**Protein abundance in mouse cerebral cortex across a DH-MCAO ischemic stroke time course (1 to 483 of 6766)**

Cerebral cortex was collected from mice given experimental ischemic stroke by distal hypoxic middle cerebral artery occlusion (DH-MCAO), a model that damages mainly the cortex, and from comparison animals over five time points up to four weeks later. The tissue was homogenized and its proteins were measured together with isobaric TMT labels. This page ranks proteins by their level with all animals and time points pooled.

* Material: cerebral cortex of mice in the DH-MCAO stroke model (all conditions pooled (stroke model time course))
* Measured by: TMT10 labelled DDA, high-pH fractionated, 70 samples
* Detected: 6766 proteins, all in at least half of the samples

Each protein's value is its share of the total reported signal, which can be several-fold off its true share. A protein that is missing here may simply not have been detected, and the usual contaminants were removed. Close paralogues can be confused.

| rank | gene | abundance (%) |
| --- | --- | --- |
| 1 | Tubb4b | 0.81 |
| 2 | Tuba1a | 0.8 |
| 3 | Sptan1 | 0.66 |
| 4 | Gapdh | 0.61 |
| 5 | Eno1 | 0.53 |
| 6 | Actg1 | 0.52 |
| 7 | Pkm | 0.51 |
| 8 | Map1a | 0.46 |
| 9 | Dpysl2 | 0.46 |
| 10 | Map2 | 0.45 |
| 11 | Hspa8 | 0.43 |
| 12 | Sptbn1 | 0.4 |
| 13 | Cltc | 0.39 |
| 14 | Ckb | 0.39 |
| 15 | Pgk1 | 0.38 |
| 16 | Dync1h1 | 0.37 |
| 17 | Aldoa | 0.35 |
| 18 | Ywhaz | 0.33 |
| 19 | Calm1 | 0.33 |
| 20 | Got2 | 0.3 |
| 21 | Ywhae | 0.29 |
| 22 | Aco2 | 0.28 |
| 23 | Mdh1 | 0.28 |
| 24 | Gpi | 0.28 |
| 25 | Stxbp1 | 0.27 |
| 26 | Hsp90ab1 | 0.27 |
| 27 | Ldhb | 0.26 |
| 28 | Dnm1 | 0.25 |
| 29 | Map1b | 0.25 |
| 30 | Ppia | 0.25 |
| 31 | Atp5f1a | 0.25 |
| 32 | Nsf | 0.24 |
| 33 | Gdi1 | 0.24 |
| 34 | Got1 | 0.23 |
| 35 | Atp5f1b | 0.22 |
| 36 | Glul | 0.22 |
| 37 | Atp1a2 | 0.22 |
| 38 | Mdh2 | 0.22 |
| 39 | Plcb1 | 0.22 |
| 40 | Tpi1 | 0.22 |
| 41 | Vcp | 0.21 |
| 42 | Eno2 | 0.21 |
| 43 | Pygb | 0.2 |
| 44 | Hk1 | 0.2 |
| 45 | Plec | 0.2 |
| 46 | Map6 | 0.2 |
| 47 | Myh10 | 0.19 |
| 48 | Eef2 | 0.19 |
| 49 | Ldha | 0.19 |
| 50 | Pgam1 | 0.19 |
| 51 | Hspd1 | 0.18 |
| 52 | Tf | 0.18 |
| 53 | Uba1 | 0.18 |
| 54 | Glud1 | 0.18 |
| 55 | Atp1a3 | 0.18 |
| 56 | Atp6v1a | 0.17 |
| 57 | Stip1 | 0.17 |
| 58 | Hspa4 | 0.17 |
| 59 | Hsp90aa1 | 0.17 |
| 60 | Ank2 | 0.17 |
| 61 | Synj1 | 0.17 |
| 62 | Tubb3 | 0.17 |
| 63 | Tubb2a | 0.17 |
| 64 | Nefm | 0.17 |
| 65 | Uchl1 | 0.17 |
| 66 | Hspa4l | 0.17 |
| 67 | Gstm1 | 0.16 |
| 68 | Aldoc | 0.16 |
| 69 | Eef1a2 | 0.16 |
| 70 | Aldh1l1 | 0.16 |
| 71 | Tkt | 0.16 |
| 72 | Idh3a | 0.16 |
| 73 | Ap2b1 | 0.16 |
| 74 | Hspa9 | 0.16 |
| 75 | Pacsin1 | 0.15 |
| 76 | Hsp90b1 | 0.15 |
| 77 | Sh3gl2 | 0.15 |
| 78 | Cntn1 | 0.15 |
| 79 | Fasn | 0.15 |
| 80 | Crmp1 | 0.15 |
| 81 | Tnr | 0.15 |
| 82 | Hspa5 | 0.15 |
| 83 | Ppp3ca | 0.14 |
| 84 | Npepps | 0.14 |
| 85 | Pdia3 | 0.14 |
| 86 | Atp6v1b2 | 0.14 |
| 87 | Gda | 0.14 |
| 88 | Ogdh | 0.14 |
| 89 | Septin7 | 0.14 |
| 90 | Atp2b1 | 0.14 |
| 91 | Epb41l3 | 0.13 |
| 92 | Ap2a1 | 0.13 |
| 93 | Syn1 | 0.13 |
| 94 | Wdr1 | 0.13 |
| 95 | Eea1 | 0.13 |
| 96 | Hsph1 | 0.13 |
| 97 | Cfl1 | 0.13 |
| 98 | Anxa6 | 0.13 |
| 99 | Calr | 0.13 |
| 100 | Pfkp | 0.13 |
| 101 | Cnp | 0.13 |
| 102 | Pgm1 | 0.13 |
| 103 | Pfkm | 0.12 |
| 104 | Cycs | 0.12 |
| 105 | Basp1 | 0.12 |
| 106 | Taldo1 | 0.12 |
| 107 | Ywhah | 0.12 |
| 108 | Ywhab | 0.12 |
| 109 | Aars1 | 0.12 |
| 110 | Rock2 | 0.12 |
| 111 | Ckmt1 | 0.12 |
| 112 | Tpp2 | 0.12 |
| 113 | Ncam1 | 0.12 |
| 114 | Acly | 0.12 |
| 115 | Atp1a1 | 0.12 |
| 116 | Dld | 0.12 |
| 117 | Actn4 | 0.12 |
| 118 | Fh | 0.11 |
| 119 | Syt1 | 0.11 |
| 120 | Nefl | 0.11 |
| 121 | Ncl | 0.11 |
| 122 | Eprs1 | 0.11 |
| 123 | Gdi2 | 0.11 |
| 124 | Camk2a | 0.11 |
| 125 | Myh9 | 0.11 |
| 126 | Vsnl1 | 0.11 |
| 127 | Sucla2 | 0.11 |
| 128 | Cs | 0.11 |
| 129 | Rps27a/Ubb/Ubc | 0.11 |
| 130 | Ppp3r1 | 0.11 |
| 131 | Tpm3 | 0.11 |
| 132 | Ina | 0.11 |
| 133 | Cadps | 0.11 |
| 134 | Hspa12a | 0.1 |
| 135 | Oxr1 | 0.1 |
| 136 | Yars1 | 0.1 |
| 137 | Pdhb | 0.1 |
| 138 | Ppp2r1a | 0.1 |
| 139 | Prdx6 | 0.1 |
| 140 | Ddb1 | 0.1 |
| 141 | Prdx5 | 0.1 |
| 142 | Vdac1 | 0.1 |
| 143 | Gstm5 | 0.1 |
| 144 | Aldh5a1 | 0.1 |
| 145 | Ahcyl1 | 0.1 |
| 146 | P4hb | 0.099 |
| 147 | Sdha | 0.099 |
| 148 | Fscn1 | 0.099 |
| 149 | Atp6v1c1 | 0.098 |
| 150 | Pebp1 | 0.098 |
| 151 | Cct8 | 0.098 |
| 152 | Pc | 0.098 |
| 153 | Cand1 | 0.098 |
| 154 | Mapt | 0.097 |
| 155 | Ptprz1 | 0.097 |
| 156 | Atp1b1 | 0.097 |
| 157 | Tufm | 0.097 |
| 158 | Ndufs1 | 0.097 |
| 159 | Oxct1 | 0.097 |
| 160 | Cyfip2 | 0.097 |
| 161 | Nme1 | 0.097 |
| 162 | Myo5a | 0.096 |
| 163 | Immt | 0.096 |
| 164 | Hnrnpu | 0.096 |
| 165 | Slc25a4 | 0.096 |
| 166 | Hnrnpa2b1 | 0.095 |
| 167 | Coro1a | 0.094 |
| 168 | Arhgdia | 0.094 |
| 169 | Clip1 | 0.094 |
| 170 | Ywhag | 0.093 |
| 171 | Calb1 | 0.093 |
| 172 | Anxa5 | 0.092 |
| 173 | Bin1 | 0.092 |
| 174 | Nfasc | 0.092 |
| 175 | Gls | 0.091 |
| 176 | Ppid | 0.091 |
| 177 | Msn | 0.091 |
| 178 | Cct5 | 0.091 |
| 179 | Cct3 | 0.091 |
| 180 | Arf1 | 0.09 |
| 181 | Bcan | 0.09 |
| 182 | Nckap1 | 0.09 |
| 183 | Arpc2 | 0.09 |
| 184 | Atp6v1e1 | 0.09 |
| 185 | Lta4h | 0.089 |
| 186 | Prkce | 0.089 |
| 187 | C3 | 0.089 |
| 188 | Tagln3 | 0.089 |
| 189 | Gstp1/Gstp2 | 0.089 |
| 190 | Usp5 | 0.088 |
| 191 | Atp2a2 | 0.088 |
| 192 | Amph | 0.088 |
| 193 | Lrp1 | 0.087 |
| 194 | Pak1 | 0.087 |
| 195 | Pdha1 | 0.087 |
| 196 | Pitpna | 0.087 |
| 197 | Bsn | 0.087 |
| 198 | Tpr | 0.087 |
| 199 | Snap25 | 0.087 |
| 200 | Actr2 | 0.087 |
| 201 | Thop1 | 0.086 |
| 202 | Idh1 | 0.086 |
| 203 | Actr3 | 0.086 |
| 204 | Nrcam | 0.086 |
| 205 | Impa1 | 0.086 |
| 206 | Dmxl2 | 0.085 |
| 207 | Pabpc1 | 0.085 |
| 208 | Slc1a2 | 0.085 |
| 209 | Septin5 | 0.085 |
| 210 | Hmgb1 | 0.085 |
| 211 | Pgm2l1 | 0.085 |
| 212 | Pdia4 | 0.085 |
| 213 | Ca2 | 0.085 |
| 214 | Gnao1 | 0.084 |
| 215 | Acat1 | 0.084 |
| 216 | Capzb | 0.084 |
| 217 | Pafah1b1 | 0.084 |
| 218 | Prdx1 | 0.084 |
| 219 | Ywhaq | 0.084 |
| 220 | Ola1 | 0.084 |
| 221 | Cap1 | 0.083 |
| 222 | Lrpprc | 0.083 |
| 223 | Vcl | 0.083 |
| 224 | Psd3 | 0.082 |
| 225 | Ppa1 | 0.081 |
| 226 | Acot7 | 0.081 |
| 227 | Kif5c | 0.081 |
| 228 | Sod1 | 0.081 |
| 229 | Ahcy | 0.081 |
| 230 | Fabp5 | 0.081 |
| 231 | Opa1 | 0.08 |
| 232 | Uqcrc2 | 0.08 |
| 233 | Actn1 | 0.08 |
| 234 | Snap91 | 0.08 |
| 235 | Tubb5 | 0.08 |
| 236 | Stx1b | 0.08 |
| 237 | Arpc1a | 0.08 |
| 238 | Hnrnpa3 | 0.08 |
| 239 | Hyou1 | 0.08 |
| 240 | Gpd1 | 0.08 |
| 241 | Ddx1 | 0.079 |
| 242 | Gpd2 | 0.079 |
| 243 | Septin11 | 0.079 |
| 244 | Psap | 0.078 |
| 245 | Abat | 0.078 |
| 246 | Qdpr | 0.078 |
| 247 | Ezr | 0.077 |
| 248 | Psat1 | 0.077 |
| 249 | Cndp2 | 0.077 |
| 250 | Dars1 | 0.077 |
| 251 | Psmd2 | 0.077 |
| 252 | Aldh2 | 0.076 |
| 253 | Cct6a | 0.076 |
| 254 | Ppp5c | 0.075 |
| 255 | Mtpn | 0.075 |
| 256 | Akr1a1 | 0.075 |
| 257 | Pygm | 0.075 |
| 258 | Aldh7a1 | 0.074 |
| 259 | Dnm1l | 0.074 |
| 260 | Macf1 | 0.074 |
| 261 | Ap2a2 | 0.074 |
| 262 | Lap3 | 0.074 |
| 263 | Park7 | 0.073 |
| 264 | Eif5a | 0.073 |
| 265 | Cct2 | 0.073 |
| 266 | Ndufv1 | 0.073 |
| 267 | Napb | 0.073 |
| 268 | Vps35 | 0.073 |
| 269 | Clip2 | 0.072 |
| 270 | Skp1 | 0.072 |
| 271 | Idh2 | 0.072 |
| 272 | Osbpl1a | 0.072 |
| 273 | Prkcb | 0.072 |
| 274 | Camkv | 0.072 |
| 275 | Gnb1 | 0.072 |
| 276 | Atp2b2 | 0.072 |
| 277 | Gfap | 0.072 |
| 278 | Tubb4a | 0.071 |
| 279 | Gpd1l | 0.071 |
| 280 | Eif3a | 0.071 |
| 281 | Fabp3 | 0.071 |
| 282 | Hpx | 0.071 |
| 283 | Dctn1 | 0.071 |
| 284 | Mthfd1 | 0.07 |
| 285 | Add2 | 0.07 |
| 286 | Sfpq | 0.07 |
| 287 | Dpysl3 | 0.07 |
| 288 | Eef1g | 0.07 |
| 289 | Tuba4a | 0.07 |
| 290 | Atp5f1c | 0.07 |
| 291 | Csrp1 | 0.069 |
| 292 | Aco1 | 0.069 |
| 293 | Wars1 | 0.069 |
| 294 | Gars1 | 0.069 |
| 295 | Csde1 | 0.069 |
| 296 | Dbi | 0.069 |
| 297 | Ap2m1 | 0.069 |
| 298 | Uqcrc1 | 0.069 |
| 299 | Akr1b1 | 0.068 |
| 300 | Ak1 | 0.068 |
| 301 | Aldh6a1 | 0.068 |
| 302 | Hnrnpk | 0.068 |
| 303 | Adh5 | 0.068 |
| 304 | Tpt1 | 0.067 |
| 305 | Mapre3 | 0.067 |
| 306 | Lmna | 0.067 |
| 307 | Stmn1 | 0.067 |
| 308 | Map4 | 0.067 |
| 309 | Hspe1 | 0.067 |
| 310 | Slc25a3 | 0.067 |
| 311 | Mapk1 | 0.066 |
| 312 | Nefh | 0.066 |
| 313 | Iars2 | 0.066 |
| 314 | Tcp1 | 0.066 |
| 315 | Napg | 0.066 |
| 316 | Strap | 0.065 |
| 317 | Epb41l1 | 0.065 |
| 318 | Hnrnpd | 0.065 |
| 319 | Khsrp | 0.065 |
| 320 | Pls3 | 0.064 |
| 321 | Tppp | 0.064 |
| 322 | Baiap2 | 0.064 |
| 323 | Cbr1 | 0.064 |
| 324 | Ncan | 0.064 |
| 325 | Pzp | 0.064 |
| 326 | Lasp1 | 0.064 |
| 327 | Ctsd | 0.064 |
| 328 | Cct4 | 0.064 |
| 329 | Prdx2 | 0.064 |
| 330 | Pfn1 | 0.064 |
| 331 | Ddah1 | 0.063 |
| 332 | Dbn1 | 0.063 |
| 333 | Dlat | 0.063 |
| 334 | Serpinb6 | 0.063 |
| 335 | Ugp2 | 0.063 |
| 336 | Pfn2 | 0.063 |
| 337 | Rtn4 | 0.063 |
| 338 | Psmd1 | 0.062 |
| 339 | Dpysl5 | 0.062 |
| 340 | Tln1 | 0.062 |
| 341 | Syncrip | 0.062 |
| 342 | Gap43 | 0.062 |
| 343 | Scrn1 | 0.062 |
| 344 | Snca | 0.062 |
| 345 | G6pdx | 0.061 |
| 346 | Ppp1r7 | 0.061 |
| 347 | Phyhipl | 0.061 |
| 348 | Rab3a | 0.061 |
| 349 | Rpl4 | 0.061 |
| 350 | Eif4a2 | 0.061 |
| 351 | Pcca | 0.061 |
| 352 | Hnrnpl | 0.061 |
| 353 | Dpysl4 | 0.061 |
| 354 | Psma4 | 0.061 |
| 355 | Rab1a | 0.061 |
| 356 | Add1 | 0.061 |
| 357 | Lonp1 | 0.06 |
| 358 | Prep | 0.06 |
| 359 | Hnrnpm | 0.06 |
| 360 | Lars1 | 0.059 |
| 361 | Rps3a | 0.059 |
| 362 | Glod4 | 0.059 |
| 363 | Serpina1d | 0.059 |
| 364 | Ndrg2 | 0.059 |
| 365 | Sae1 | 0.059 |
| 366 | Rnh1 | 0.059 |
| 367 | Vcan | 0.059 |
| 368 | Dpp3 | 0.059 |
| 369 | Pclo | 0.058 |
| 370 | Kif21a | 0.058 |
| 371 | Pa2g4 | 0.058 |
| 372 | Atp5po | 0.058 |
| 373 | Rps3 | 0.058 |
| 374 | Kif1a | 0.058 |
| 375 | Rpl3 | 0.057 |
| 376 | Anp32a | 0.057 |
| 377 | Rtcb | 0.057 |
| 378 | Ppme1 | 0.057 |
| 379 | Farsb | 0.057 |
| 380 | Hdlbp | 0.057 |
| 381 | Ddx17 | 0.057 |
| 382 | Ppp2ca | 0.056 |
| 383 | Atic | 0.056 |
| 384 | Eef1a1 | 0.056 |
| 385 | Ctsb | 0.056 |
| 386 | Gatd3 | 0.056 |
| 387 | Psmd3 | 0.056 |
| 388 | Dclk1 | 0.056 |
| 389 | Ap3b2 | 0.056 |
| 390 | Efhd2 | 0.056 |
| 391 | Pura | 0.056 |
| 392 | Prkcg | 0.056 |
| 393 | Slc25a12 | 0.056 |
| 394 | Psmc3 | 0.056 |
| 395 | Aak1 | 0.056 |
| 396 | Sars1 | 0.056 |
| 397 | St13 | 0.056 |
| 398 | Pfkl | 0.056 |
| 399 | Gprin1 | 0.056 |
| 400 | Cttn | 0.056 |
| 401 | Dlg2 | 0.055 |
| 402 | Atp6v0a1 | 0.055 |
| 403 | Klc1 | 0.055 |
| 404 | Rpl5 | 0.055 |
| 405 | Tmsb4x | 0.055 |
| 406 | Fkbp4 | 0.055 |
| 407 | Actr1b | 0.055 |
| 408 | Glo1 | 0.055 |
| 409 | Cct7 | 0.054 |
| 410 | Vim | 0.054 |
| 411 | Psmd13 | 0.054 |
| 412 | Hapln1 | 0.054 |
| 413 | Usp9x | 0.054 |
| 414 | Lcp1 | 0.053 |
| 415 | Tars1 | 0.053 |
| 416 | Flna | 0.053 |
| 417 | Oat | 0.053 |
| 418 | Ran | 0.053 |
| 419 | Tmod2 | 0.053 |
| 420 | Ganab | 0.053 |
| 421 | Sod2 | 0.053 |
| 422 | Septin3 | 0.053 |
| 423 | Cltb | 0.053 |
| 424 | Ube2o | 0.053 |
| 425 | Aldh9a1 | 0.053 |
| 426 | Gmps | 0.053 |
| 427 | Rack1 | 0.052 |
| 428 | Rufy3 | 0.052 |
| 429 | Hadha | 0.052 |
| 430 | Psma1 | 0.052 |
| 431 | Hdgf | 0.052 |
| 432 | Vars1 | 0.052 |
| 433 | Phb2 | 0.052 |
| 434 | Kpnb1 | 0.052 |
| 435 | Pdcd6ip | 0.052 |
| 436 | Dctn2 | 0.051 |
| 437 | Uba2 | 0.051 |
| 438 | Rph3a | 0.051 |
| 439 | Nono | 0.051 |
| 440 | Map2k1 | 0.051 |
| 441 | Psma6 | 0.051 |
| 442 | Srcin1 | 0.051 |
| 443 | Asrgl1 | 0.051 |
| 444 | Matr3 | 0.051 |
| 445 | Capza2 | 0.051 |
| 446 | Cops4 | 0.051 |
| 447 | Snd1 | 0.051 |
| 448 | Syn2 | 0.05 |
| 449 | Prdx3 | 0.05 |
| 450 | Rtn3 | 0.05 |
| 451 | Psip1 | 0.05 |
| 452 | Atp5pd | 0.05 |
| 453 | Ndufa10 | 0.05 |
| 454 | Rad23b | 0.05 |
| 455 | Sdhb | 0.05 |
| 456 | Ptpn11 | 0.05 |
| 457 | Hnrnph2 | 0.05 |
| 458 | Ogt | 0.05 |
| 459 | Pgd | 0.05 |
| 460 | Fus | 0.05 |
| 461 | Psmc2 | 0.049 |
| 462 | Pdxk | 0.049 |
| 463 | Iars1 | 0.049 |
| 464 | Dstn | 0.049 |
| 465 | Psmc1 | 0.049 |
| 466 | Epb41l2 | 0.049 |
| 467 | Rpl6 | 0.049 |
| 468 | Prkar2b | 0.049 |
| 469 | Rps2 | 0.049 |
| 470 | Coro1c | 0.049 |
| 471 | Rars1 | 0.049 |
| 472 | Cplx2 | 0.049 |
| 473 | Ensa | 0.049 |
| 474 | Ide | 0.049 |
| 475 | Ndufs2 | 0.049 |
| 476 | Dlst | 0.048 |
| 477 | Hexb | 0.048 |
| 478 | Echs1 | 0.048 |
| 479 | Clta | 0.048 |
| 480 | Me1 | 0.048 |
| 481 | Adk | 0.048 |
| 482 | Myo18a | 0.048 |
| 483 | Me3 | 0.048 |

Tubulins, spectrins, microtubule-associated proteins and glycolytic enzymes such as GAPDH, enolase and pyruvate kinase lead the list, as expected for neural tissue.